## Arabidopsis thaliana ACX2, Acyl-coenzyme A oxidase 2, peroxisomal

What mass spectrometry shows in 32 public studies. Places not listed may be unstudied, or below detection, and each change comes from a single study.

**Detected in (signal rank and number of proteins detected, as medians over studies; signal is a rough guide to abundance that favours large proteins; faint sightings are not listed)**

root	no. 940 of 6600 (5 studies, 830 to 2100)
seedling	no. 1400 of 5000 (9 studies, middle half 860 to 2900)
seed	no. 2100 of 7800 (1 study)
shoot	no. 2100 of 6100 (2 studies, 1400 to 2900)
dry seed	no. 1800 of 2800 (1 study)
mature pollen	no. 2300 of 3700 (1 study)
whole plant	no. 2800 of 5600 (4 studies, 2400 to 3900)
leaf	no. 2700 of 4300 (1 study)
cell suspension culture	no. 3200 of 4800 (1 study)

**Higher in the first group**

phosphate vs phosphate-starved [Arabidopsis thaliana suspension cell cultures]: 2.7× (n=4)
phosphate vs phosphite [Arabidopsis thaliana suspension cell cultures]: 2.5× (n=4)
pNHP1 line vs wild type [leaves of 28-day-old Arabidopsis thaliana plants]: 2.3× (n=3)
pNHP2 line vs wild type [leaves of 28-day-old Arabidopsis thaliana plants]: 2.3× (n=3)
26 h vs 6 h after imbibition [seeds of Arabidopsis thaliana Col-0]: 3.3× (n=3)
imbibed (48 h) vs after-ripened seeds, monosomal fraction [seeds of Arabidopsis thaliana accession Col-0]: 5.3× (n=3)
imbibed (48 h) vs freshly harvested seeds, polysomal fraction [seeds of Arabidopsis thaliana accession Col-0]: 7.1× (n=3)
bpg2 mutant with heterozygous uS10c deletion vs wild type [3-day-old Arabidopsis thaliana seedlings]: 1.6× (n=3)
lincomycin vs untreated, in Col-0 [6-day-old Arabidopsis thaliana Col-0 seedlings]: 3.4× (n=3)
lincomycin vs untreated, in gun1-102 mutant [6-day-old Arabidopsis thaliana gun1-102 mutant seedlings]: 3.8× (n=3)
lon1-1 mutant vs wild type Col-0 [8-day-old dark-grown seedlings of Arabidopsis thaliana]: 2.1× (n=3)
carbon starvation vs control with carbon, in atg5 knockout [Arabidopsis thaliana plants]: 2.1× (n=4)
carbon starvation vs control with carbon, in atg7 knockout [Arabidopsis thaliana plants]: 1.9× (n=4)

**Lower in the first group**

72 h vs 48 h after imbibition [seeds of Arabidopsis thaliana Col-0]: 2.9× (n=3)
Cvi-0 vs Col-0, imbibed seeds, monosomal fraction [seeds of Arabidopsis thaliana accession Cvi-0 vs seeds of Arabidopsis thaliana accession Col-0]: 2.1× (n=3)
48 h white light vs 0 h (etiolated) [whole seedlings of Arabidopsis thaliana Col-0 grown 3 days in the dark]: 2.2× (n=3)
72 h white light vs 0 h (etiolated) [whole seedlings of Arabidopsis thaliana Col-0 grown 3 days in the dark]: 2.9× (n=3)
96 h white light vs 0 h (etiolated) [whole seedlings of Arabidopsis thaliana Col-0 grown 3 days in the dark]: 3.5× (n=3)
nitrogen starvation vs control with nitrogen [Arabidopsis thaliana Col-0 plants]: 3.8× (n=4)

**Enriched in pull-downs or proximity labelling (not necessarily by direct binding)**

mRACE pull-down of MTF-labelled mitochondria vs wild-type negative control, seedlings [mRACE affinity purifications from seedlings of Arabidopsis thaliana]: 2.7× (n=4)
3HA-FBW2 pull-down in ago1-27 mutant vs Col-0 control [anti-HA immunoprecipitates from Arabidopsis thaliana seedlings]: quantified only in FBW2 in ago1-27 (n=4)
GFP-FREE1 pull-down vs GFP alone [anti-GFP pull-downs from Arabidopsis thaliana seedlings]: quantified only in GFP-FREE1 (n=3)
AHA-labelled click enrichment vs no-AHA control [click-enriched newly synthesized proteins from Arabidopsis thaliana seedlings]: 2.2× (n=4)
5PCP-InsP5 bead pull-down vs control beads [shoots of 3-week-old Arabidopsis thaliana seedlings]: quantified only in InsP7 analog beads (n=2)